anln2 – Anillin, actin binding protein 2 isoform X5 in Danio rerio

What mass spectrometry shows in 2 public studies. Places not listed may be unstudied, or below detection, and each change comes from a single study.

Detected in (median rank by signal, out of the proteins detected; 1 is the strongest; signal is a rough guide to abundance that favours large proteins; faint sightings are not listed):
* embryo — rank 1200 of 3800 (1 study)
* PAC2 cells — rank 3300 of 6400 (1 study)

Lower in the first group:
* zebrafish PAC2 embryonic cell line cultured cells; day 14 (stationary phase) vs day 8 (exponential phase): 4-fold (n=4)
* zebrafish PAC2 embryonic cell line cultured cells; day 28 (late stationary phase) vs day 4 (early exponential phase): 9.5-fold (n=3)
* zebrafish PAC2 embryonic cell line cultured cells; day 18 (early stationary phase) vs day 7 (mid-exponential phase): 8.2-fold (n=3)